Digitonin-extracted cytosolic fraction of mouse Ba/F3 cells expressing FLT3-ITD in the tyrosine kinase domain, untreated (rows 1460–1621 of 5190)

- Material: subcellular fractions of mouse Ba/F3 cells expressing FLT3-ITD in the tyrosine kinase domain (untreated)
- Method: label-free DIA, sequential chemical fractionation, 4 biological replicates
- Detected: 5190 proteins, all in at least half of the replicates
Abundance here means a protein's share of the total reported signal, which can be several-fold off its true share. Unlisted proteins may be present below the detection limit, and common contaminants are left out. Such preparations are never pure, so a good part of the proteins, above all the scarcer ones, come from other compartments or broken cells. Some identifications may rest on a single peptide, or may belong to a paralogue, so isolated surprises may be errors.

Rank,Gene,Protein id,Abundance (ppm)
1460,Ctdp1,Q7TSG2,75
1461,Pum1,Q80U78,75
1462,Mecom,P14404,75
1463,Wbp4,Q61048,75
1464,Fnta,Q61239,75
1465,Stmn2,P55821,75
1466,Trip12,G5E870,75
1467,Crk,Q64010,75
1468,Pola1,P33609,75
1469,Srp72,Srp72,75
1470,Hexim1,Q8R409,75
1471,Pla2g15,Q8VEB4,75
1472,Sar1a,P36536,74
1473,Tmed10,Q9D1D4,74
1474,Npepl1,Q6NSR8,74
1475,Trmt6,Q8CE96,74
1476,Cpne3,Q8BT60,74
1477,Trappc3,O55013,74
1478,Pithd1,Q8BWR2,74
1479,Elp3,Q9CZX0,74
1480,Cryzl1,Q921W4,74
1481,Grwd1,Q810D6,73
1482,Gstz1,Q9WVL0,73
1483,Sbds,P70122,73
1484,Herc4,Q6PAV2,73
1485,Cul3,Q9JLV5,73
1486,Rela,Q04207,73
1487,Zfpm1,O35615,73
1488,Flii,Q9JJ28,73
1489,Nt5dc1,Q8C5P5,73
1490,Ak3,Q9WTP7,73
1491,Naa25,Q8BWZ3,73
1492,Tbcb,Q9D1E6,73
1493,Git2,Q9JLQ2,73
1494,Mpp6,Mpp6,73
1495,Muc13,P19467,73
1496,Pmvk,Q9D1G2,73
1497,Faf1,P54731,73
1498,Ap2a2,P17427,73
1499,Tpp1,O89023,73
1500,Ubl7,Q91W67,73
1501,Gsta4,P24472,73
1502,Stxbp5,Q8K400,73
1503,Scrib,Q80U72,72
1504,Xpo4,Q9ESJ0,72
1505,Supt5h,O55201,72
1506,Nfyb,P63139,72
1507,Dnajc8,Q6NZB0,72
1508,Gmip,Q6PGG2,72
1509,Cdk9,Q99J95,72
1510,Kcnab2,P62482,72
1511,Ube2v2,Q9D2M8,72
1512,Gapvd1,Q6PAR5,72
1513,Prkaca,P05132,72
1514,Snrnp40,Q6PE01,72
1515,Polr2i,P60898,72
1516,Syk,P48025,72
1517,Cxxc5,Q91WA4,72
1518,Ap1g1,P22892,72
1519,Clip1,Q922J3,71
1520,Cd63,P41731,71
1521,Ddx46,Q569Z5,71
1522,Gtf2e2,Q9D902,71
1523,Mien1,Q9CQ86,71
1524,Ppp5c,Q60676,71
1525,Prkar2a,P12367,71
1526,Ccdc25,Q78PG9,71
1527,Trmt61a,Q80XC2,71
1528,Lzic,Q8K3C3,71
1529,Ncor1,Q60974,71
1530,Myo1c,Q9WTI7,71
1531,Zyx,Q62523,71
1532,Ctc1,Q5SUQ9,71
1533,Cdc123,Q8CII2,71
1534,Arhgap45,Q3TBD2,70
1535,Tcf12,Q61286,70
1536,Cpped1,Q8BFS6,70
1537,Casp7,P97864,70
1538,Srek1,Q8BZX4,70
1539,Eefsec,Q9JHW4,70
1540,Prkci,Q62074,70
1541,Sssca1,Sssca1,70
1542,Cnpy4,Q8BQ47,70
1543,Mvd,Q99JF5,70
1544,Afg3l2,Q8JZQ2,70
1545,Smc3,Q9CW03,70
1546,Dhx36,Q8VHK9,70
1547,Acss2,Q9QXG4,70
1548,Ube2o,Q6ZPJ3,69
1549,S100a13,P97352,69
1550,Inpp5d,Q9ES52,69
1551,Usp15,Q8R5H1,69
1552,Tor1aip2,Tor1aip2,69
1553,Acin1,Q9JIX8,69
1554,Pet2,Pet2,69
1555,Cnih4,Q9CX13,69
1556,Parvg,Q9ERD8,69
1557,Luc7l3,Q5SUF2,69
1558,Hibadh,Q99L13,69
1559,Pml,Q60953,69
1560,Cryl1,Q99KP3,68
1561,Trmt5,Q9D0C4,68
1562,Nxf1,Q99JX7,68
1563,Wdr82,Q8BFQ4,68
1564,Ak4,Q9WUR9,68
1565,Erap1,Q9EQH2,68
1566,Idh1,O88844,68
1567,Gng2,P63213,68
1568,Ctbp1,O88712,68
1569,Itga2b,Q9QUM0,68
1570,Minpp1,Q9Z2L6,68
1571,Tdp2,Q9JJX7,68
1572,Smu1,Q3UKJ7,68
1573,Raver1,Q9CW46,68
1574,Naxd,Q9CZ42,68
1575,Mdp1,Q9D967,68
1576,Commd8,Q9CZG3,68
1577,Ttc1,Q91Z38,68
1578,Adprhl2,Adprhl2,68
1579,Exosc1,Q9DAA6,68
1580,Slbp,P97440,68
1581,Rock2,P70336,68
1582,Gan,Q8CA72,68
1583,Ptpn12,P35831,67
1584,Snrpb2,Q9CQI7,67
1585,Csnk1a1,Q8BK63,67
1586,Nckap1l,Q8K1X4,67
1587,Polr2d,Q9D7M8,67
1588,Atp6v1h,Q8BVE3,67
1589,Ptpn11,P35235,67
1590,Rbm14,Q8C2Q3,67
1591,Nup214,Q80U93,67
1592,Atg7,Q9D906,67
1593,Spin1,Q61142,67
1594,Zranb2,Q9R020,67
1595,Nif3l1,Q9EQ80,67
1596,Srsf9,Q9D0B0,67
1597,Stx12,Q9ER00,67
1598,Ctu1,Q99J10,67
1599,Mki67,E9PVX6,67
1600,Tnfaip8l2,Q9D8Y7,67
1601,Pdxk,Q8K183,67
1602,Armc6,Q8BNU0,67
1603,Ankrd44,B2RXR6,66
1604,Tpr,F6ZDS4,66
1605,Igfbp4,P47879,66
1606,Arhgap30,Q640N3,66
1607,Osgep,Q8BWU5,66
1608,Rps6ka5,Q8C050,66
1609,Rfc4,Q99J62,66
1610,Sdha,Q8K2B3,66
1611,Kyat3,Q71RI9,66
1612,BC100530,BC100530,66
1613,Actr10,Q9QZB7,66
1614,Rps6ka1,P18653,66
1615,Pex6,Q99LC9,66
1616,Vta1,Q9CR26,66
1617,Ptprc,P06800,66
1618,Aamp,Aamp,65
1619,Pfdn4,Pfdn4,65
1620,Rgs18,Q99PG4,65
1621,Vps26b,Q8C0E2,65